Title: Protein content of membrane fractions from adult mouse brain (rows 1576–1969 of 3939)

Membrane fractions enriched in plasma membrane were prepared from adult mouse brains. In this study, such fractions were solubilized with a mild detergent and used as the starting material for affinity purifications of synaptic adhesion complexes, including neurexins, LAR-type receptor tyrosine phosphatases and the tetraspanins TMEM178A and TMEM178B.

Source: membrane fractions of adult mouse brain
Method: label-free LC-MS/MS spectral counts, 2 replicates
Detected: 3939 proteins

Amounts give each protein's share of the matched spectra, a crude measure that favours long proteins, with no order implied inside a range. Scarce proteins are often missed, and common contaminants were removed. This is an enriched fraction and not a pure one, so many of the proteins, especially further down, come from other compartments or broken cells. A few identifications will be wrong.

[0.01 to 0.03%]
gene	protein	known location
Abca9	ATP-binding cassette sub-family A member 9	membrane
Abcb6	ATP-binding cassette sub-family B member 6	cell membrane and mitochondrion
Abcf2	ATP-binding cassette sub-family F member 2	
Abcg2	Broad substrate specificity ATP-binding cassette transporter ABCG2	cell membrane and apical cell membrane
Abhd10	Palmitoyl-protein thioesterase ABHD10, mitochondrial	mitochondrion
Abtb3	Ankyrin repeat- and BTB/POZ domain-containing protein 3	membrane
Acad11	Acyl-CoA dehydrogenase family member 11	peroxisome and mitochondrion
Acadm	Medium-chain specific acyl-CoA dehydrogenase, mitochondrial	mitochondrion
Acadsb	Short/branched chain specific acyl-CoA dehydrogenase, mitochondrial	mitochondrion
Acat2	Acetyl-CoA acetyltransferase, cytosolic	cytoplasm and cytosol
Acbd5	Acyl-CoA-binding domain-containing protein 5	peroxisome
Acsl5	Long-chain-fatty-acid--CoA ligase 5	mitochondrion and endoplasmic reticulum
Adcy6	Adenylate cyclase type 6	cell membrane and cell projection
Adsl	Adenylosuccinate lyase	
Agpat5	1-acyl-sn-glycerol-3-phosphate acyltransferase epsilon	endoplasmic reticulum and nucleus
Ahi1	Jouberin	cytoplasm and cytoskeleton
Ak1	Adenylate kinase isoenzyme 1	cytoplasm
Ak3	GTP:AMP phosphotransferase AK3, mitochondrial	mitochondrion
Ak5	Adenylate kinase isoenzyme 5	cytoplasm
Akr1a1	Aldo-keto reductase family 1 member A1	cytoplasm and cytosol
Ampd3	AMP deaminase 3	
Ano8	Anoctamin-8	cell membrane
Anp32a	Acidic leucine-rich nuclear phosphoprotein 32 family member A	nucleus and cytoplasm
Anxa7	Annexin A7	
Ap1m1	AP-1 complex subunit mu-1	Golgi and cytoplasmic vesicle
Ap3m2	AP-3 complex subunit mu-2	Golgi and cytoplasmic vesicle membrane
Apoo	MICOS complex subunit Mic26	mitochondrion and endoplasmic reticulum
ARF6	ADP-ribosylation factor 6	cytoplasm and cytosol
Arhgap1	Rho GTPase-activating protein 1	cytoplasm
Arhgap44	Rho GTPase-activating protein 44	cell projection and dendritic spine
Arhgdia	Rho GDP-dissociation inhibitor 1	cytoplasm
ARHGEF9	Rho guanine nucleotide exchange factor 9	cytoplasm and postsynaptic density
Armc1	Armadillo repeat-containing protein 1	cytoplasm and mitochondrion
Arrb1	Beta-arrestin-1	cytoplasm and nucleus
Aspa	Aspartoacylase	cytoplasm and nucleus
Asrgl1	Isoaspartyl peptidase/L-asparaginase	cytoplasm
Ass1	Argininosuccinate synthase	cytoplasm and cytosol
Atcay	Caytaxin	cell projection and axon
Atg7	Ubiquitin-like modifier-activating enzyme ATG7	cytoplasm and preautophagosomal structure
Atic	Bifunctional purine biosynthesis protein ATIC	cytoplasm and cytosol
Atp11a	Phospholipid-transporting ATPase IH	cell membrane and early endosome
Atp6ap1	V-type proton ATPase subunit S1	endoplasmic reticulum and cytoplasmic vesicle
Atp6ap2	Renin receptor	endoplasmic reticulum and lysosome
Atp6v1f	V-type proton ATPase subunit F	cytoplasmic vesicle and secretory vesicle
Bag5	BAG family molecular chaperone regulator 5	
Bcat1	Branched-chain-amino-acid aminotransferase, cytosolic	cytoplasm
BCR	Breakpoint cluster region protein	postsynaptic density and cell projection
Btbd8	BTB/POZ domain-containing protein 8	cell projection and axon
Bzw1	eIF5-mimic protein 2	
Ca14	Carbonic anhydrase 14	membrane
Ca4	Carbonic anhydrase 4	cell membrane
Cacnb1	Voltage-dependent L-type calcium channel subunit beta-1	cell membrane and sarcolemma
Cacng2	Voltage-dependent calcium channel gamma-2 subunit	membrane and synapse
Calb1	Calbindin	
Calb2	Calretinin	synapse and cell projection
Camsap2	Calmodulin-regulated spectrin-associated protein 2	cytoplasm and cytoskeleton
CBLN1	Cerebellin-1	secreted and postsynaptic cell membrane
Cbr1	Carbonyl reductase [NADPH] 1	cytoplasm
Ccdc127	Coiled-coil domain-containing protein 127	
Ccdc136	Coiled-coil domain-containing protein 136	cytoplasmic vesicle and secretory vesicle
Ccz1	Vacuolar fusion protein CCZ1 homolog	lysosome
Cd38	ADP-ribosyl cyclase/cyclic ADP-ribose hydrolase 1	membrane
Cd47	Leukocyte surface antigen CD47	cell membrane
Cdipt	CDP-diacylglycerol--inositol 3-phosphatidyltransferase	endoplasmic reticulum and cell membrane
Cdk5	Cyclin-dependent kinase 5	nucleus and cytoplasm
Cds1	Phosphatidate cytidylyltransferase 1	endoplasmic reticulum
CELF2	CUGBP Elav-like family member 2	nucleus and cytoplasm
Chp1	Calcineurin B homologous protein 1	nucleus and cytoplasm
Clcn2	Chloride channel protein 2	cell membrane and basolateral cell membrane
Clcn7	H(+)/Cl(-) exchange transporter 7	lysosome
Clip3	CAP-Gly domain-containing linker protein 3	cell membrane and cytoplasm
Cmpk1	UMP-CMP kinase	nucleus and cytoplasm
Cnnm2	Metal transporter CNNM2	cell membrane
Cnnm3	Metal transporter CNNM3	cell membrane
Cnrip1	CB1 cannabinoid receptor-interacting protein 1	
Cnst	Consortin	cell membrane and Golgi
Cops4	COP9 signalosome complex subunit 4	cytoplasm and nucleus
Coro2a	Coronin-2A	
Coro7	Coronin-7	Golgi and cytoplasmic vesicle
Cp	Ceruloplasmin	secreted
Creld1	Protein disulfide isomerase Creld1	membrane
Crtac1	Cartilage acidic protein 1	secreted and extracellular space
Cryab	Alpha-crystallin B chain	cytoplasm and cytosol
Crym	Ketimine reductase mu-crystallin	cytoplasm
Cryz	Quinone oxidoreductase	cytoplasm
Cryzl2	Quinone oxidoreductase-like protein 2	
Csnk1g2	Casein kinase I isoform gamma-2	cytoplasm and cell cortex
Ctsb	Cathepsin B	lysosome and melanosome
Cttnbp2	Cortactin-binding protein 2	cytoplasm and cell cortex
Cyb5a	Cytochrome b5	endoplasmic reticulum and microsome membrane
Cyb5b	Cytochrome b5 type B	mitochondrion
Cyld	Ubiquitin carboxyl-terminal hydrolase CYLD	cytoplasm and perinuclear region
Dab2ip	Disabled homolog 2-interacting protein	cytoplasm and cell membrane
Dctn4	Dynactin subunit 4	cytoplasm and cytoskeleton
Dhrs4	Dehydrogenase/reductase SDR family member 4	peroxisome
Diaph1	Protein diaphanous homolog 1	cell membrane and cell projection
Dnaja1	DnaJ homolog subfamily A member 1	membrane and cytoplasm
Dnajb11	DnaJ homolog subfamily B member 11	endoplasmic reticulum
Dnajb6	DnaJ homolog subfamily B member 6	cytoplasm and perinuclear region
Dock5	Dedicator of cytokinesis protein 5	cytoplasm and cell membrane
Dpy19l1	Protein C-mannosyl-transferase DPY19L1	endoplasmic reticulum
Dstn	Destrin	
Eci2	Enoyl-CoA delta isomerase 2	mitochondrion and peroxisome
Eef1d	Elongation factor 1-delta	nucleus
Eif4b	Eukaryotic translation initiation factor 4B	
EIF4H	Eukaryotic translation initiation factor 4H	cytoplasm and perinuclear region
Elapor2	Endosome/lysosome-associated apoptosis and autophagy regulator family member 2	cell membrane
Elfn1	Protein ELFN1	membrane and cell projection
Elmod1	ELMO domain-containing protein 1	
Emb	Embigin	cell membrane and synapse
Emc2	ER membrane protein complex subunit 2	endoplasmic reticulum
Emc8	ER membrane protein complex subunit 8	endoplasmic reticulum
Emd	Emerin	nucleus
Eml6	Echinoderm microtubule-associated protein-like 6	cytoplasm and cytoskeleton
Epb42	Protein 4.2	cell membrane and cytoplasm
Ephb1	Ephrin type-B receptor 1	cell membrane and early endosome membrane
Ephb6	Ephrin type-B receptor 6	cell membrane and secreted
Ephx2	Bifunctional epoxide hydrolase 2	cytoplasm and peroxisome
Erbb4	Receptor tyrosine-protein kinase erbB-4	cell membrane and nucleus
Erp29	Endoplasmic reticulum resident protein 29	endoplasmic reticulum and melanosome
ETF1	Eukaryotic peptide chain release factor subunit 1	cytoplasm
Exd2	Exonuclease 3'-5' domain-containing protein 2	mitochondrion and nucleus
F3	Tissue factor	membrane
Fads2	Acyl-CoA 6-desaturase	endoplasmic reticulum
Fah	Fumarylacetoacetase	
Fam81a	Protein FAM81A	postsynaptic density and cytoplasm
Fat2	Protocadherin Fat 2	cell membrane and cell junction
Fat3	Protocadherin Fat 3	membrane
Fibp	Acidic fibroblast growth factor intracellular-binding protein	nucleus and endomembrane system
Fkbp4	Peptidyl-prolyl cis-trans isomerase FKBP4	cytoplasm and cytosol
Fndc3a	Fibronectin type-III domain-containing protein 3A	Golgi
G3bp1	Ras GTPase-activating protein-binding protein 1	cytoplasm and cytosol
Gabra3	Gamma-aminobutyric acid receptor subunit alpha-3	postsynaptic cell membrane and cell membrane
Gabra6	Gamma-aminobutyric acid receptor subunit alpha-6	postsynaptic cell membrane and cell membrane
Gabrb3	Gamma-aminobutyric acid receptor subunit beta-3	postsynaptic cell membrane and cell membrane
Gak	Cyclin-G-associated kinase	cytoplasm and perinuclear region
Gcdh	Glutaryl-CoA dehydrogenase, mitochondrial	mitochondrion
Gdpd1	Lysophospholipase D GDPD1	cytoplasm and membrane
Gfra2	GDNF family receptor alpha-2	cell membrane
Glrb	Glycine receptor subunit beta	postsynaptic cell membrane and cell membrane
Gnl1	Guanine nucleotide-binding protein-like 1	
Golm2	Protein GOLM2	membrane
Gpr162	Probable G-protein coupled receptor 162	cell membrane
Gpr37	Prosaposin receptor GPR37	cell projection and dendrite
Gprc5b	G-protein coupled receptor family C group 5 member B	cell membrane and cytoplasmic vesicle membrane
Gps1	COP9 signalosome complex subunit 1	cytoplasm and nucleus
Gpx4	Phospholipid hydroperoxide glutathione peroxidase GPX4	mitochondrion and cytoplasm
Grb2	Growth factor receptor-bound protein 2	nucleus and cytoplasm
Grk6	G protein-coupled receptor kinase 6	membrane
Grpel1	GrpE protein homolog 1, mitochondrial	mitochondrion
Gstk1	Glutathione S-transferase kappa 1	mitochondrion
Gstm5	Glutathione S-transferase Mu 5	cytoplasm
H2BC12/H2BC12L/H2BC5/…	Histone H2B type 1-K	nucleus and chromosome
Hdhd2	Haloacid dehalogenase-like hydrolase domain-containing protein 2	
Heatr5b	HEAT repeat-containing protein 5B	cytoplasm and perinuclear region
Hhatl	Protein-cysteine N-palmitoyltransferase HHAT-like protein	endoplasmic reticulum
Hmgcl	Hydroxymethylglutaryl-CoA lyase, mitochondrial	mitochondrion and peroxisome
Hnrnpa2b1	Heterogeneous nuclear ribonucleoproteins A2/B1	nucleus and nucleoplasm
HNRNPA3	Heterogeneous nuclear ribonucleoprotein A3	nucleus
Hnrnpd	Heterogeneous nuclear ribonucleoprotein D0	nucleus and cytoplasm
Hnrnpl	Heterogeneous nuclear ribonucleoprotein L	nucleus and nucleoplasm
Hpcal4	Hippocalcin-like protein 4	
Hspe1	10 kDa heat shock protein, mitochondrial	mitochondrion
Hycc2	Hyccin 2	cytoplasm and cytosol
Iglon5	IgLON family member 5	secreted
Igsf1	Immunoglobulin superfamily member 1	membrane and secreted
Igsf9b	Protein turtle homolog B	cell membrane and postsynaptic cell membrane
Inpp4a	Inositol polyphosphate-4-phosphatase type I A	early endosome membrane and recycling endosome membrane
Insr	Insulin receptor	cell membrane and late endosome
Itga3	Integrin alpha-3	cell membrane and cell projection
Itga6	Integrin alpha-6	cell membrane
Itm2b	Integral membrane protein 2B	Golgi and cell membrane
Itm2c	Integral membrane protein 2C	lysosome and cell membrane
Itpka	Inositol-trisphosphate 3-kinase A	cytoplasm and cytoskeleton
Jam3	Junctional adhesion molecule C	cell membrane and cell junction
KCNA2	Potassium voltage-gated channel subfamily A member 2	cell membrane and membrane
Kcna4	Potassium voltage-gated channel subfamily A member 4	cell membrane and cell projection
Kcna6	Potassium voltage-gated channel subfamily A member 6	cell membrane
Kcnc2	Voltage-gated potassium channel KCNC2	cell membrane and membrane
Kcnh1	Voltage-gated delayed rectifier potassium channel KCNH1	cell membrane and nucleus
Kcnh7	Voltage-gated inwardly rectifying potassium channel KCNH7	cell membrane
KCNJ4	Inward rectifier potassium channel 4	cell membrane and postsynaptic cell membrane
Kiaa0319l	Dyslexia-associated protein KIAA0319-like protein	cytoplasmic granule membrane and Golgi
Kif5a	Kinesin heavy chain isoform 5A	cytoplasm and perinuclear region
Klc1	Kinesin light chain 1	cell projection and growth cone
L2hgdh	L-2-hydroxyglutarate dehydrogenase, mitochondrial	mitochondrion
Lamp1	Lysosome-associated membrane glycoprotein 1	lysosome and endosome membrane
Lamtor1	Ragulator complex protein LAMTOR1	lysosome and late endosome membrane
Lars2	Probable leucine--tRNA ligase, mitochondrial	mitochondrion
Lasp1	LIM and SH3 domain protein 1	cytoplasm and cell cortex
Letmd1	LETM1 domain-containing protein 1	mitochondrion and nucleus
Limch1	LIM and calponin homology domains-containing protein 1	cytoplasm and cytoskeleton
Lman2	Vesicular integral-membrane protein VIP36	Golgi
Lrig1	Leucine-rich repeats and immunoglobulin-like domains protein 1	cell membrane
Lrrc47	Leucine-rich repeat-containing protein 47	
Lrrc57	Leucine-rich repeat-containing protein 57	membrane
Lrrc8d	Volume-regulated anion channel subunit LRRC8D	cell membrane and endoplasmic reticulum
Lrrtm2	Leucine-rich repeat transmembrane neuronal protein 2	cell membrane and postsynaptic cell membrane
Lta4h	Leukotriene A-4 hydrolase	cytoplasm
Lyn	Tyrosine-protein kinase Lyn	cell membrane and nucleus
M6pr	Cation-dependent mannose-6-phosphate receptor	lysosome
Magi3	Membrane-associated guanylate kinase, WW and PDZ domain-containing protein 3	cell membrane and cell junction
Map1s	Microtubule-associated protein 1S	nucleus and cytoplasm
Map4k4	Mitogen-activated protein kinase kinase kinase kinase 4	cytoplasm
Map7d2	MAP7 domain-containing protein 2	cytoplasm and cytoskeleton
Mapk10	Mitogen-activated protein kinase 10	cytoplasm and membrane
MAPRE2	Microtubule-associated protein RP/EB family member 2	cytoplasm and cytoskeleton
Marchf5	E3 ubiquitin-protein ligase MARCHF5	mitochondrion and endoplasmic reticulum
Mark3	MAP/microtubule affinity-regulating kinase 3	cell membrane and cell projection
Mast1	Microtubule-associated serine/threonine-protein kinase 1	cell membrane and cytoplasm
Mctp1	Multiple C2 and transmembrane domain-containing protein 1	cytoplasmic vesicle and secretory vesicle
Megf8	Multiple epidermal growth factor-like domains protein 8	membrane
Micos13	MICOS complex subunit MIC13	mitochondrion
Mlec	Malectin	endoplasmic reticulum
Mlycd	Malonyl-CoA decarboxylase, mitochondrial	cytoplasm and mitochondrion
Mobp	Myelin-associated oligodendrocyte basic protein	cytoplasm and perinuclear region
Mpst	3-mercaptopyruvate sulfurtransferase	cytoplasm and mitochondrion
Mras	Ras-related protein M-Ras	cell membrane
Mrc1	Macrophage mannose receptor 1	endosome membrane and cell membrane
Mtfp1	Mitochondrial fission process protein 1	mitochondrion
Mvp	Major vault protein	cytoplasm and nucleus
MYL12B/MYL12A	Myosin regulatory light chain 12B	
Nap1l4	Nucleosome assembly protein 1-like 4	nucleus and cytoplasm
Nav1	Neuron navigator 1	cytoplasm and cytoskeleton
Nckipsd	NCK-interacting protein with SH3 domain	nucleus
Ndrg4	Protein NDRG4	cytoplasm and cytosol
Ndufa6	NADH dehydrogenase [ubiquinone] 1 alpha subcomplex subunit 6	mitochondrion
Ndufaf2	NADH dehydrogenase [ubiquinone] 1 alpha subcomplex assembly factor 2	mitochondrion
Ndufb11	NADH dehydrogenase [ubiquinone] 1 beta subcomplex subunit 11, mitochondrial	mitochondrion
Ndufb4	NADH dehydrogenase [ubiquinone] 1 beta subcomplex subunit 4	mitochondrion
Ndufb5	NADH dehydrogenase [ubiquinone] 1 beta subcomplex subunit 5, mitochondrial	mitochondrion
Ndufs4	NADH dehydrogenase [ubiquinone] iron-sulfur protein 4, mitochondrial	mitochondrion
Nebl	LIM zinc-binding domain-containing Nebulette	cytoplasm
Nlgn1	Neuroligin-1	cell membrane and postsynaptic density
Nmt1	Glycylpeptide N-tetradecanoyltransferase 1	cytoplasm and cytosol
Nsdhl	Sterol-4-alpha-carboxylate 3-dehydrogenase, decarboxylating	endoplasmic reticulum and lipid droplet
Nsfl1c	NSFL1 cofactor p47	nucleus and Golgi
Ntng1	Netrin-G1	cell membrane
NUMB	Protein numb homolog	cell membrane and endosome membrane
OGA	Protein O-GlcNAcase	nucleus and cytoplasm
OGT	UDP-N-acetylglucosamine--peptide N-acetylglucosaminyltransferase 110 kDa subunit	nucleus and cytoplasm
Oplah	5-oxoprolinase	cytoplasm and cytosol
Os9	Protein OS-9	endoplasmic reticulum
Osbp	Oxysterol-binding protein 1	cytoplasm and cytosol
Osbpl10	Oxysterol-binding protein-related protein 10	cytoplasm and cytoskeleton
Otub1	Ubiquitin thioesterase OTUB1	cytoplasm
Oxsr1	Serine/threonine-protein kinase OSR1	cytoplasm
P2ry12	P2Y purinoceptor 12	cell membrane
Pcnx3	Pecanex-like protein 3	membrane
Pcsk2	Neuroendocrine convertase 2	cytoplasmic vesicle and secretory vesicle
Pde1b	Dual specificity calcium/calmodulin-dependent 3',5'-cyclic nucleotide phosphodiesterase 1B	cytoplasm and cytosol
Pdxk	Pyridoxal kinase	cytoplasm and cytosol
Pex11b	Peroxisomal membrane protein 11B	peroxisome
Phka1	Phosphorylase b kinase regulatory subunit alpha, skeletal muscle isoform	cell membrane
Phkb	Phosphorylase b kinase regulatory subunit beta	cell membrane
Phyhipl	Phytanoyl-CoA hydroxylase-interacting protein-like	
Pik3r4	Phosphoinositide 3-kinase regulatory subunit 4	late endosome and cytoplasmic vesicle
Pitpna	Phosphatidylinositol transfer protein alpha isoform	cytoplasm and nucleus
PMPCB	Mitochondrial-processing peptidase subunit beta	mitochondrion
Pnpla8	Calcium-independent phospholipase A2-gamma	endoplasmic reticulum and mitochondrion
Ppa2	Inorganic pyrophosphatase 2, mitochondrial	mitochondrion
Ppid	Peptidyl-prolyl cis-trans isomerase D	cytoplasm and nucleus
Ppm1h	Protein phosphatase 1H	nucleus and cytoplasm
Ppp1r3f	Protein phosphatase 1 regulatory subunit 3F	membrane
Ppp1r7	Protein phosphatase 1 regulatory subunit 7	nucleus
Ppp2r5a	Serine/threonine-protein phosphatase 2A 56 kDa regulatory subunit alpha isoform	cytoplasm and nucleus
Ppp3cb	Serine/threonine-protein phosphatase 2B catalytic subunit beta isoform	cytoplasm
Prkacb	cAMP-dependent protein kinase catalytic subunit beta	cytoplasm and cell membrane
Prom1	Prominin-1	apical cell membrane and cell projection
Psma2	Proteasome subunit alpha type-2	cytoplasm and nucleus
Psmc4	26S proteasome regulatory subunit 6B	cytoplasm and nucleus
PSMC6	26S proteasome regulatory subunit 10B	cytoplasm and nucleus
Psmd11	26S proteasome non-ATPase regulatory subunit 11	nucleus and cytoplasm
Psmd12	26S proteasome non-ATPase regulatory subunit 12	
Psmd6	26S proteasome non-ATPase regulatory subunit 6	
Psmd7	26S proteasome non-ATPase regulatory subunit 7	
Ptdss1	Phosphatidylserine synthase 1	endoplasmic reticulum
Ptgr3	Prostaglandin reductase-3	peroxisome
Ptpa	Serine/threonine-protein phosphatase 2A activator	cytoplasm and nucleus
Ptpn23	Tyrosine-protein phosphatase non-receptor type 23	nucleus and cytoplasm
Pycr2	Pyrroline-5-carboxylate reductase 2	cytoplasm and mitochondrion
Rab18	Ras-related protein Rab-18	endoplasmic reticulum and Golgi
Rab31	Ras-related protein Rab-31	early endosome and Golgi
Rab5a	Ras-related protein Rab-5A	cell membrane and early endosome membrane
Rabgap1	Rab GTPase-activating protein 1	cytoplasm and cytosol
RAN	GTP-binding nuclear protein Ran	nucleus and cytoplasm
Rap1gap	Rap1 GTPase-activating protein 1	Golgi
Rars2	Probable arginine--tRNA ligase, mitochondrial	mitochondrion
Rb1cc1	RB1-inducible coiled-coil protein 1	nucleus and cytoplasm
Rdh13	Retinol dehydrogenase 13	mitochondrion
Reep2	Receptor expression-enhancing protein 2	membrane
Relch	RAB11-binding protein RELCH	recycling endosome and Golgi
Rnpep	Aminopeptidase B	secreted
Rogdi	Protein rogdi homolog	nucleus and presynapse
RPL12	Large ribosomal subunit protein uL11	cytoplasm
Rpl14	Large ribosomal subunit protein eL14	cytoplasm
RPL17	Large ribosomal subunit protein uL22	cytoplasm
Rpl18a	Large ribosomal subunit protein eL20	cytoplasm
RPL19	Large ribosomal subunit protein eL19	cytoplasm
RPL23A	Large ribosomal subunit protein uL23	cytoplasm and nucleus
RPL24	Large ribosomal subunit protein eL24	cytoplasm
RPL26/RPL26L1	Large ribosomal subunit protein uL24	cytoplasm
Rpl27a	Large ribosomal subunit protein uL15	cytoplasm
Rpl28	Large ribosomal subunit protein eL28	cytoplasm
RPL30	Large ribosomal subunit protein eL30	cytoplasm
Rpl9	Large ribosomal subunit protein uL6	cytoplasm
Rps16	Small ribosomal subunit protein uS9	cytoplasm and nucleus
RPS17	Small ribosomal subunit protein eS17	cytoplasm and nucleus
RPS7	Small ribosomal subunit protein eS7	cytoplasm and cytoskeleton
Rps9	Small ribosomal subunit protein uS4	cytoplasm and nucleus
Sarm1	NAD(+) hydrolase SARM1	cytoplasm and cell projection
Sbf2	Myotubularin-related protein 13	cytoplasm and perinuclear region
Scamp3	Secretory carrier-associated membrane protein 3	membrane
SCAMP5	Secretory carrier-associated membrane protein 5	cell membrane and Golgi
Scfd2	Sec1 family domain-containing protein 2	
Scg2	Secretogranin-2	secreted
Scyl2	SCY1-like protein 2	cytoplasmic vesicle and clathrin-coated vesicle
Sdr39u1	Epimerase family protein SDR39U1	
SEC61A2	Protein transport protein Sec61 subunit alpha isoform 2	endoplasmic reticulum
Sec62	Translocation protein SEC62	endoplasmic reticulum
Sec63	Translocation protein SEC63 homolog	endoplasmic reticulum
Serpinb1a	Leukocyte elastase inhibitor A	secreted and cytoplasm
Sez6	Seizure protein 6	cell membrane and cell projection
Sez6l	Seizure 6-like protein	cell membrane and endoplasmic reticulum
Sgpl1	Sphingosine-1-phosphate lyase 1	endoplasmic reticulum
Sh3kbp1	SH3 domain-containing kinase-binding protein 1	cytoplasm and cytoskeleton
Slc20a1	Sodium-dependent phosphate transporter 1	cell membrane
Slc22a17	Solute carrier family 22 member 17	cell membrane and vacuole
Slc25a10	Mitochondrial dicarboxylate carrier	mitochondrion
Slc25a42	Mitochondrial coenzyme A transporter SLC25A42	mitochondrion
Slc30a1	Proton-coupled zinc antiporter SLC30A1	cell membrane and basolateral cell membrane
Slc30a3	Probable proton-coupled zinc antiporter SLC30A3	cytoplasmic vesicle and secretory vesicle
Slc39a6	Zinc transporter ZIP6	cell membrane and cell projection
Slc4a7	Sodium bicarbonate cotransporter 3	basolateral cell membrane and apical cell membrane
Slc5a3	Sodium/myo-inositol cotransporter	apical cell membrane and basolateral cell membrane
Slc6a3	Sodium-dependent dopamine transporter	cell membrane and cell projection
Slc6a4	Sodium-dependent serotonin transporter	cell membrane and endomembrane system
Slc6a6	Sodium- and chloride-dependent taurine transporter	cell membrane
Slc6a7	Sodium-dependent proline transporter	synaptic cell membrane
Slc7a10	Asc-type amino acid transporter 1	cell membrane
Slc9a7	Sodium/hydrogen exchanger 7	Golgi and recycling endosome membrane
Snx13	Sorting nexin-13	early endosome membrane
Snx2	Sorting nexin-2	early endosome membrane and cell projection
Snx5	Sorting nexin-5	endosome and early endosome
Sod1	Superoxide dismutase [Cu-Zn]	cytoplasm and nucleus
Sorcs3	VPS10 domain-containing receptor SorCS3	cell membrane and synaptic cell membrane
Spock2	Testican-2	secreted and extracellular space
Srgap2	SLIT-ROBO Rho GTPase-activating protein 2	cell membrane and cell projection
Srpk2	SRSF protein kinase 2	cytoplasm and nucleus
SRPRA	Signal recognition particle receptor subunit alpha	endoplasmic reticulum
Srprb	Signal recognition particle receptor subunit beta	endoplasmic reticulum
Stmn1	Stathmin	cytoplasm and cytoskeleton
Strn4	Striatin-4	cytoplasm and membrane
Suox	Sulfite oxidase, mitochondrial	mitochondrion
Susd2	Sushi domain-containing protein 2	cell membrane
Synpr	Synaptoporin	cytoplasmic vesicle and secretory vesicle
Syt17	Synaptotagmin-17	membrane
SYVN1	E3 ubiquitin-protein ligase synoviolin	endoplasmic reticulum
Tars1	Threonine--tRNA ligase 1, cytoplasmic	cytoplasm
Tbl2	Transducin beta-like protein 2	
Tbrg4	FAST kinase domain-containing protein 4	mitochondrion
Them6	Protein THEM6	secreted
Timm29	Mitochondrial import inner membrane translocase subunit Tim29	mitochondrion
Timm9	Mitochondrial import inner membrane translocase subunit Tim9	mitochondrion
Tmed10	Transmembrane emp24 domain-containing protein 10	endoplasmic reticulum and Golgi
Tmeff2	Tomoregulin-2	membrane
Tmem38a	Trimeric intracellular cation channel type A	sarcoplasmic reticulum membrane and nucleus
Tmem87a	Transmembrane protein 87A	cell membrane and Golgi
Tomm22	Mitochondrial import receptor subunit TOM22 homolog	mitochondrion
Tpbg	Trophoblast glycoprotein	cell membrane
Tprg1l	Tumor protein p63-regulated gene 1-like protein	cytoplasmic vesicle and secretory vesicle
Trappc11	Trafficking protein particle complex subunit 11	Golgi
Tspan2	Tetraspanin-2	membrane
Txnrd2	Thioredoxin reductase 2, mitochondrial	mitochondrion
UBAP2L	Ubiquitin-associated protein 2-like	nucleus and chromosome
Ubqln2	Ubiquilin-2	cytoplasm and nucleus
Ubxn6	UBX domain-containing protein 6	cytoplasm and cytosol
Unc79	Protein unc-79 homolog	cell membrane
Uqcrh	Cytochrome b-c1 complex subunit 6, mitochondrial	mitochondrion
Vamp1	Vesicle-associated membrane protein 1	cytoplasmic vesicle and secretory vesicle
Vat1l	Synaptic vesicle membrane protein VAT-1 homolog-like	
Vcpip1	Deubiquitinating protein VCPIP1	nucleus and cytoplasm
Vezt	Vezatin	cell membrane and cell projection
Vgf	Neurosecretory protein VGF	secreted and cytoplasmic vesicle
Vps16	Vacuolar protein sorting-associated protein 16 homolog	late endosome membrane and lysosome
Vps52	Vacuolar protein sorting-associated protein 52 homolog	Golgi and endosome membrane
Vwa5a	von Willebrand factor A domain-containing protein 5A	
Wars1	Tryptophan--tRNA ligase, cytoplasmic	cytoplasm
Wasl	Actin nucleation-promoting factor WASL	cytoplasm and cytoskeleton
Wdfy1	WD repeat and FYVE domain-containing protein 1	early endosome
Wnk1	Serine/threonine-protein kinase WNK1	cytoplasm and nucleus
Xpr1	Solute carrier family 53 member 1	cell membrane
Yme1l1	ATP-dependent zinc metalloprotease YME1L1	mitochondrion
Zmpste24	CAAX prenyl protease 1 homolog	endoplasmic reticulum and nucleus